Rat cardiac fibroblasts compared with cardiomyocytes (rows 1–290 of 1160)

Fibroblasts and cardiomyocytes were separated from rat hearts and their proteomes compared by label-free mass spectrometry. Cardiomyocytes are the contractile cells of the heart, while fibroblasts build and remodel the surrounding extracellular matrix.

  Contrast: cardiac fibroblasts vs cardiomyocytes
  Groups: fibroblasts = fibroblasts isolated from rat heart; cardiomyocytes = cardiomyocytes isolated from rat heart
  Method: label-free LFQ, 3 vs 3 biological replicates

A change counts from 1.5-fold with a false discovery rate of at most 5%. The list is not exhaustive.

Of 2735 proteins tested, 544 were higher and 616 lower in “fibroblasts” than in “cardiomyocytes”.

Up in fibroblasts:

| gene name | protein | fold |
| --- | --- | --- |
| Col11a1 | Collagen alpha-1(XI) chain | 31-fold |
| Gpc6 | Glypican 6 | 14-fold |
| Phykpl | 5-phosphohydroxy-L-lysine phospho-lyase | 13-fold |
| Ccdc80 | Coiled-coil domain-containing protein 80 | 12-fold |
| Postn | Periostin | 11-fold |
| Gpc4 | Glypican 4 | 11-fold |
| Col14a1 | Collagen alpha-1(XIV) chain | 10-fold |
| Ca3 | Carbonic anhydrase 3 | 10-fold |
| Fat1 | FAT atypical cadherin 1 | 9.5-fold |
| Ephx1 | Epoxide hydrolase 1 | 7.7-fold |
| Antxr1 | Anthrax toxin receptor 1 | 7.6-fold |
| Ccn2 | CCN family member 2 | 6.8-fold |
| Tra2b | Transformer-2 protein homolog beta | 6.8-fold |
| Serpine1 | Plasminogen activator inhibitor 1 | 6.7-fold |
| Fbn1 | Fibrillin-1 | 6.1-fold |
| Plpp1 | Phospholipid phosphatase 1 | 6-fold |
| Cald1 | Non-muscle caldesmon | 5.8-fold |
| Lasp1 | LIM and SH3 domain protein 1 | 5.6-fold |
| Tmem59 | Transmembrane protein 59 | 5.5-fold |
| A1m | Alpha-1-macroglobulin | 5.4-fold |
| Cbr3 | Carbonyl reductase [NADPH] 3 | 5.4-fold |
| Srsf3 | Serine/arginine-rich splicing factor 3 | 5.4-fold |
| Ccn1 | CCN family member 1 | 5.2-fold |
| Tmem119 |  | 5.1-fold |
| Aldh1a2 | Retinal dehydrogenase 2 | 4.9-fold |
| Mcc | MCC regulator of WNT signaling pathway | 4.9-fold |
| A0A0G2K9D7 |  | 4.8-fold |
| Aplp2 | Amyloid beta precursor like protein 2 | 4.7-fold |
| Cox6a1 | Cytochrome c oxidase subunit 6A1, mitochondrial | 4.6-fold |
| Cdc42ep1 | Cdc42 effector protein 1 | 4.5-fold |
| Cyp1b1 | Cytochrome P450 1B1 | 4.4-fold |
| Cnp | 2',3'-cyclic-nucleotide 3'-phosphodiesterase | 4.4-fold |
| Mmp14 | Matrix metalloproteinase-14 | 4.3-fold |
| Laptm4a | Lysosomal-associated transmembrane protein 4A | 4.3-fold |
| Thbs1 | Thrombospondin-1 | 4.3-fold |
| Tagln | Transgelin | 4.1-fold |
| Bgn | Biglycan | 4.1-fold |
| Poglut1 | Protein O-glucosyltransferase 1 | 4.1-fold |
| Sqor | Sulfide:quinone oxidoreductase, mitochondrial | 4-fold |
| Dhx36 | ATP-dependent DNA/RNA helicase DHX36 | 4-fold |
| Snrnp70 |  | 3.8-fold |
| Fstl1 | Follistatin-related protein 1 | 3.8-fold |
| Impact | Protein IMPACT | 3.8-fold |
| Actn4 | Alpha-actinin-4 | 3.8-fold |
| Cav1 | Caveolin-1 | 3.7-fold |
| Cnpy4 | Canopy 4 homolog (Zebrafish) | 3.7-fold |
| P3h4 | Endoplasmic reticulum protein SC65 | 3.6-fold |
| Bax | Apoptosis regulator BAX | 3.6-fold |
| Pdlim7 | PDZ and LIM domain protein 7 | 3.6-fold |
| Lpl | Lipoprotein lipase | 3.5-fold |
| Lmod1 | Leiomodin-1 | 3.5-fold |
| Cthrc1 | Collagen triple helix repeat-containing protein 1 | 3.5-fold |
| Pdgfrb | Platelet-derived growth factor receptor beta | 3.4-fold |
| Gnai3 | Guanine nucleotide-binding protein G(i) subunit alpha-3 | 3.4-fold |
| Rcn2 | Reticulocalbin-2 | 3.4-fold |
| Itga1 | Integrin alpha-1 | 3.4-fold |
| Tmsb4x | Thymosin beta-4 | 3.4-fold |
| Slc44a1 | Choline transporter-like protein 1 | 3.3-fold |
| Itm2c | Integral membrane protein 2C | 3.3-fold |
| P3h3 | procollagen-proline 3-dioxygenase | 3.3-fold |
| Pls3 | Plastin-3 | 3.2-fold |
| Lnpk | Endoplasmic reticulum junction formation protein lunapark | 3.2-fold |
| Rcn3 | Reticulocalbin-3 | 3.2-fold |
| Vat1 | Synaptic vesicle membrane protein VAT-1 homolog | 3.2-fold |
| Gna11 | Guanine nucleotide-binding protein subunit alpha-11 | 3.2-fold |
| Fn1 | Fibronectin | 3.1-fold |
| Coro1c | Coronin | 3.1-fold |
| Arap1 | Arf-GAP with Rho-GAP domain, ANK repeat and PH domain-containing protein 1 | 3.1-fold |
| Actn1 | Alpha-actinin-1 | 3.1-fold |
| Ikbip | Inhibitor of nuclear factor kappa-B kinase-interacting protein | 3.1-fold |
| Mical1 | [F-actin]-monooxygenase MICAL1 | 3.1-fold |
| Cadm4 | Cell adhesion molecule 4 | 3-fold |
| Tpm2 | Tropomyosin beta chain | 3-fold |
| Nid1 | Nidogen 1 | 3-fold |
| Wwc3 | WWC family member 3 | 3-fold |
| Ptk7 |  | 3-fold |
| Tpbg | Trophoblast glycoprotein | 3-fold |
| Os9 | Protein OS-9 | 3-fold |
| Eng | Endoglin | 3-fold |
| Calhm2 | Calcium homeostasis modulator protein 2 | 3-fold |
| Niban1 | Protein Niban 1 | 3-fold |
| Slc1a4 | Amino acid transporter | 3-fold |
| Il6st | Interleukin-6 receptor subunit beta | 2.9-fold |
| Asph | Aspartyl/asparaginyl beta-hydroxylase | 2.9-fold |
| Cc2d1b | Coiled-coil and C2 domain-containing protein 1B | 2.9-fold |
| Basp1 | Brain acid soluble protein 1 | 2.9-fold |
| S100a10 | Protein S100-A10 | 2.9-fold |
| Atp7a | Copper-transporting ATPase 1 | 2.9-fold |

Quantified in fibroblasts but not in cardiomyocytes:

| symbol | protein name | replicates detected |
| --- | --- | --- |
| Tgfb3 | Transforming growth factor beta-3 proprotein | 3/3 |
| Cemip | hyaluronoglucosaminidase | 3/3 |
| Pdzrn3 | E3 ubiquitin-protein ligase PDZRN3 | 3/3 |
| Slc27a3 | long-chain-fatty-acid--CoA ligase | 3/3 |
| Afap1l2 | Actin filament-associated protein 1-like 2 | 3/3 |
| Tspan4 | Tetraspanin | 3/3 |
| Eif1ax | Eukaryotic translation initiation factor 4C | 3/3 |
| Itga4 | Integrin alpha-4 | 3/3 |
| Thy1 | Thy-1 membrane glycoprotein | 3/3 |
| Jag1 | Protein jagged-1 | 3/3 |
| Rmdn3 | Regulator of microtubule dynamics protein 3 | 3/3 |
| Itga8 | Integrin alpha-8 | 3/3 |
| Ogn | Mimecan | 3/3 |
| Calu |  | 3/3 |
| Cd200r1 | Cell surface glycoprotein CD200 receptor 1 | 3/3 |
| Tprg1l | Tumor protein p63-regulated gene 1-like protein | 3/3 |
| Trip10 | Cdc42-interacting protein 4 | 3/3 |
| Itga11 | Integrin subunit alpha 11 | 3/3 |
| F7EVN7 |  | 3/3 |
| Gask1b | Golgi-associated kinase 1B | 3/3 |
| Jam3 | Junctional adhesion molecule C | 3/3 |
| Eln | Elastin | 3/3 |
| Rufy1 | RUN and FYVE domain-containing protein 1 | 3/3 |
| Prnp | Major prion protein | 3/3 |
| Wls | Protein wntless homolog | 3/3 |
| Smpdl3b | Acid sphingomyelinase-like phosphodiesterase | 3/3 |
| Ifi35 |  | 3/3 |
| Plgrkt | Plasminogen receptor (KT) | 3/3 |
| Alg5 |  | 3/3 |
| Myo10 | Unconventional myosin-X | 3/3 |
| Gtf2i | General transcription factor II-I | 3/3 |
| Tmem165 | Putative divalent cation/proton antiporter TMEM165 | 3/3 |
| Adamts1 | A disintegrin and metalloproteinase with thrombospondin motifs 1 | 3/3 |
| Fras1 | Fraser extracellular matrix complex subunit 1 | 3/3 |
| Slc12a9 | Solute carrier family 12 member 9 | 3/3 |
| Vps33b | Vacuolar protein sorting-associated protein 33B | 3/3 |
| Ccn3 | CCN family member 3 | 3/3 |
| Ppp1r13l | Protein phosphatase 1, regulatory subunit 13 like | 3/3 |
| Tctn2 | V-type proton ATPase subunit a | 3/3 |
| Dip2b | Disco-interacting protein 2 homolog B | 3/3 |
| Vps18 | Vacuolar protein sorting-associated protein 18 homolog | 3/3 |
| Atrn | Attractin | 3/3 |
| Napg | Gamma-soluble NSF attachment protein | 3/3 |
| Vps16 |  | 3/3 |
| Dnajc17 | DnaJ homolog subfamily C member 17 | 3/3 |
| Tcp11l1 | T-complex 11 like 1 | 3/3 |
| Mtx1 | Metaxin-1 | 3/3 |
| Smim14 | Small integral membrane protein 14 | 3/3 |
| Ergic3 | Endoplasmic reticulum-Golgi intermediate compartment protein | 3/3 |
| Plxdc2 | Plexin domain containing 2 | 3/3 |

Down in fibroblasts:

| gene | name | fold |
| --- | --- | --- |
| Ryr2 | Ryanodine receptor 2 | 100-fold |
| Apobec2 |  | 46-fold |
| Cavin4 | Caveolae-associated protein 4 | 40-fold |
| Cpt1b | Carnitine O-palmitoyltransferase 1, muscle isoform | 39-fold |
| Obscn | Obscurin, cytoskeletal calmodulin and titin-interacting RhoGEF | 34-fold |
| Tnnt2 | Troponin T, cardiac muscle | 31-fold |
| Hspb7 | Heat shock protein beta-7 | 29-fold |
| Mpc2 | Mitochondrial pyruvate carrier 2 | 25-fold |
| Gpx1 | Glutathione peroxidase 1 | 23-fold |
| Hspb8 | Heat shock protein beta-8 | 22-fold |
| Mb | Myoglobin | 20-fold |
| Ldb3 | LIM domain binding 3 | 19-fold |
| Csrp3 | Cysteine and glycine-rich protein 3 | 19-fold |
| Des | Desmin | 17-fold |
| Cand2 | Cullin-associated NEDD8-dissociated protein 2 | 17-fold |
| Myl4 | Myosin light chain 4 | 17-fold |
| Unc45b | Protein unc-45 homolog B | 16-fold |
| Tnni3 | Troponin I, cardiac muscle | 15-fold |
| Trim55 | Tripartite motif-containing protein 55 | 14-fold |
| Tgm2 | Protein-glutamine gamma-glutamyltransferase 2 | 14-fold |
| Sh3bgr | SH3 domain-binding glutamic acid-rich-like protein | 14-fold |
| Acsl1 | Long-chain-fatty-acid--CoA ligase 1 | 13-fold |
| Casq2 | Calsequestrin-2 | 13-fold |
| Trim72 | Tripartite motif-containing protein 72 | 12-fold |
| Slc8a1 | Sodium/calcium exchanger 1 | 11-fold |
| Ckm | Creatine kinase M-type | 11-fold |
| Cap2 | Adenylyl cyclase-associated protein 2 | 11-fold |
| Mylk3 | Myosin light chain kinase 3 | 11-fold |
| Ech1 | Delta(3,5)-Delta(2,4)-dienoyl-CoA isomerase, mitochondrial | 10-fold |
| Hspb3 | Heat shock protein beta-3 | 9.2-fold |
| Hspb6 | Heat shock protein beta-6 | 8.5-fold |
| Myh7 | Myosin-7 | 8.2-fold |
| Hspb2 | Heat shock protein beta-2 | 8.2-fold |
| Ldhb | L-lactate dehydrogenase B chain | 8.2-fold |
| Srl | Sarcalumenin | 8-fold |
| Gmpr | GMP reductase 1 | 7.8-fold |
| Myh6 | Myosin-6 | 7.7-fold |
| Atp5mf | ATP synthase F(0) complex subunit f, mitochondrial | 7.6-fold |
| Ndufb9 | NADH dehydrogenase [ubiquinone] 1 beta subcomplex subunit 9 | 7.6-fold |
| Pygm | Glycogen phosphorylase, muscle form | 7.5-fold |
| Smpx | Small muscular protein | 7.4-fold |
| Tst | Thiosulfate sulfurtransferase | 6.9-fold |
| Acaa2 | 3-ketoacyl-CoA thiolase, mitochondrial | 6.8-fold |
| Cycs | Cytochrome c, somatic | 6.7-fold |
| Nipsnap2 | Glioblastoma amplified sequence | 6.7-fold |
| Myl2 | Myosin regulatory light chain 2, ventricular/cardiac muscle isoform | 6.6-fold |
| Atp5pf | ATP synthase peripheral stalk subunit F6, mitochondrial | 6.5-fold |
| Ndrg2 | Protein NDRG2 | 6.4-fold |
| Acot2 | Acyl-coenzyme A thioesterase 2, mitochondrial | 6.2-fold |
| Etfdh | Electron transfer flavoprotein-ubiquinone oxidoreductase, mitochondrial | 6-fold |
| Parvb | Parvin, beta | 6-fold |
| Slc16a1 | Monocarboxylate transporter 1 | 6-fold |
| Aco2 | Aconitate hydratase, mitochondrial | 5.9-fold |
| Eef1a2 | Elongation factor 1-alpha 2 | 5.9-fold |
| P56571 | ES1 protein homolog, mitochondrial | 5.8-fold |
| Myl3 | Myosin light chain 3 | 5.7-fold |
| Mybpc3 | Myosin-binding protein C, cardiac-type | 5.6-fold |
| Atp5po | ATP synthase peripheral stalk subunit OSCP, mitochondrial | 5.6-fold |
| A0A0G2K8Q8 |  | 5.6-fold |
| Lmod2 | Leiomodin-2 | 5.6-fold |
| Slmap | Sarcolemmal membrane-associated protein | 5.5-fold |
| Idh2 | Isocitrate dehydrogenase [NADP], mitochondrial | 5.5-fold |
| Fabp3 | Fatty acid-binding protein, heart | 5.5-fold |
| Atp5pd | ATP synthase peripheral stalk subunit d, mitochondrial | 5.5-fold |
| Agpat3 | 1-acylglycerol-3-phosphate O-acyltransferase 3 | 5.4-fold |
| Cisd1 | CDGSH iron-sulfur domain-containing protein 1 | 5.4-fold |
| Acads | Short-chain specific acyl-CoA dehydrogenase, mitochondrial | 5.2-fold |
| Aldoc | Fructose-bisphosphate aldolase C | 5.2-fold |
| Pdk1 | [Pyruvate dehydrogenase (acetyl-transferring)] kinase isozyme 1, mitochondrial | 5-fold |
| Ptcd3 | Small ribosomal subunit protein mS39 | 5-fold |
| Fhl1 | Four and a half LIM domains protein 1 | 4.9-fold |
| Ndufb5 | NADH dehydrogenase [ubiquinone] 1 beta subcomplex subunit 5, mitochondrial | 4.8-fold |
| Myl7 | Myosin light chain 7 | 4.8-fold |
| Sdha | Succinate dehydrogenase [ubiquinone] flavoprotein subunit, mitochondrial | 4.8-fold |
| Atp2a2 | Sarcoplasmic/endoplasmic reticulum calcium ATPase 2 | 4.8-fold |
| Tpr | Nucleoprotein TPR | 4.8-fold |
| Nt5c2 | Cytosolic purine 5'-nucleotidase | 4.8-fold |
| Nppa | Natriuretic peptides A | 4.8-fold |
| Atp5me | ATP synthase F(0) complex subunit e, mitochondrial | 4.7-fold |
| Bcam | Basal cell adhesion molecule | 4.7-fold |
| Cox20 |  | 4.7-fold |
| Pkia | cAMP-dependent protein kinase inhibitor alpha | 4.7-fold |
| Mrps35 | Mitochondrial ribosomal protein S35 | 4.7-fold |
| Nnt | NAD(P) transhydrogenase, mitochondrial | 4.6-fold |
| Atp5pb | ATP synthase peripheral stalk subunit b, mitochondrial | 4.6-fold |
| Gsta4 | Glutathione S-transferase alpha-4 | 4.5-fold |
| Bpnt1 | 3'(2'),5'-bisphosphate nucleotidase 1 | 4.4-fold |
| Twf2 | Twinfilin actin-binding protein 2 | 4.4-fold |
| Uqcrc2 | Cytochrome b-c1 complex subunit 2, mitochondrial | 4.4-fold |

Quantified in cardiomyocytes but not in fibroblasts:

| symbol | protein | replicates detected |
| --- | --- | --- |
| LOC683884 | Acyl carrier protein | 3/3 |
| Cd36 | Platelet glycoprotein 4 | 3/3 |
| Tnnc1 | Troponin C, slow skeletal and cardiac muscles | 3/3 |
| Pgam2 | Phosphoglycerate mutase 2 | 3/3 |
| Pln | Phospholamban | 3/3 |
| Tnni1 | Troponin I, slow skeletal muscle | 3/3 |
| Tesc | Calcineurin B homologous protein 3 | 3/3 |
| Ccdc141 | Coiled-coil domain-containing protein 141 | 3/3 |
| Klhl41 | Kelch-like protein 41 | 3/3 |
| Uqcrq | Cytochrome b-c1 complex subunit 8 | 3/3 |
| Popdc2 | Popeye domain containing 2 | 3/3 |
| Ddc | Aromatic-L-amino-acid decarboxylase | 3/3 |
| Xirp1 | Xin actin-binding repeat containing 1 | 3/3 |
| Tmod1 | Tropomodulin-1 | 3/3 |
| Ankrd1 | Ankyrin repeat domain-containing protein 1 | 3/3 |
| Upp1 | Uridine phosphorylase | 3/3 |
| Nexn | Nexilin | 3/3 |
| Spryd4 | SPRY domain-containing protein 4 | 3/3 |
| Styxl2 | Serine/threonine/tyrosine interacting like 2 | 3/3 |
| Eno3 | Beta-enolase | 3/3 |
| Irf2bpl | Probable E3 ubiquitin-protein ligase IRF2BPL | 3/3 |
| Glod5 | Glyoxalase domain containing 5 | 3/3 |
| Klhl31 | Kelch-like protein 31 | 3/3 |
| Mapkapk2 |  | 3/3 |
| Lsm8 |  | 3/3 |
| Gpd1 | Glycerol-3-phosphate dehydrogenase [NAD(+)], cytoplasmic | 3/3 |
| Aldh5a1 | Succinate-semialdehyde dehydrogenase, mitochondrial | 3/3 |
| S100a1 | Protein S100-A1 | 3/3 |
| Sypl1 |  | 3/3 |
| Nudt5 | ADP-sugar pyrophosphatase | 3/3 |
| Prkag1 | 5'-AMP-activated protein kinase subunit gamma-1 | 3/3 |
| Plbd1 | Phospholipase B-like 1 | 3/3 |
| Ppp2r3a | Protein phosphatase 2, regulatory subunit B'', alpha | 3/3 |
| Acacb | acetyl-CoA carboxylase | 3/3 |
| Mrpl53 | Large ribosomal subunit protein mL53 | 3/3 |
| Cpox | Oxygen-dependent coproporphyrinogen-III oxidase, mitochondrial | 3/3 |
| Slc16a3 | Monocarboxylate transporter 4 | 3/3 |
| Coq3 | Ubiquinone biosynthesis O-methyltransferase, mitochondrial | 3/3 |
| Rrm2 | Ribonucleoside-diphosphate reductase subunit M2 | 3/3 |
| Fxn | Frataxin, mitochondrial | 3/3 |
| Txlnb | Taxilin beta | 3/3 |
| Ndufa11 | NADH dehydrogenase [ubiquinone] 1 alpha subcomplex subunit 11 | 3/3 |
| Mrps31 | Small ribosomal subunit protein mS31 | 3/3 |
| Myom1 | Myomesin-1 | 3/3 |
| Coq6 | Ubiquinone biosynthesis monooxygenase COQ6, mitochondrial | 3/3 |
| Trim54 | Tripartite motif-containing protein 54 | 3/3 |
| Popdc1 | Popeye domain-containing protein 1 | 3/3 |
| Dut | Deoxyuridine 5'-triphosphate nucleotidohydrolase | 3/3 |
| Nrap | Nebulin-related anchoring protein | 3/3 |
| Mprip | Myosin phosphatase Rho-interacting protein | 3/3 |
| Mrpl41 | Large ribosomal subunit protein mL41 | 3/3 |
| Mrpl37 | Large ribosomal subunit protein mL37 | 3/3 |
| Ythdf2 | YTH domain-containing family protein | 3/3 |
| Synpo2l | Synaptopodin 2-like | 3/3 |
| A0A0G2JVQ1 |  | 3/3 |
| Speg | Striated muscle-specific serine/threonine-protein kinase | 3/3 |
| Gid8 |  | 3/3 |
| Mrpl40 | Large ribosomal subunit protein mL40 | 3/3 |
| Mlycd | Malonyl-CoA decarboxylase, mitochondrial | 3/3 |
| Cox6a2 | Cytochrome c oxidase subunit 6A2, mitochondrial | 3/3 |
| Sgcg | Gamma-sarcoglycan | 3/3 |
| Armc1 | Armadillo repeat-containing protein 1 | 3/3 |
| Hpx | Hemopexin | 3/3 |

Fibroblasts are richer in matrix and matrix-associated proteins (Col11a1, Col14a1, periostin, fibrillin-1, glypicans 4 and 6, Ccn2, Thy1, Tgfb3), while the myocyte side carries sarcomere, calcium-handling and fatty-acid oxidation proteins (troponins, Ryr2, phospholamban, calsequestrin-2, myoglobin, Cpt1b, creatine kinase M).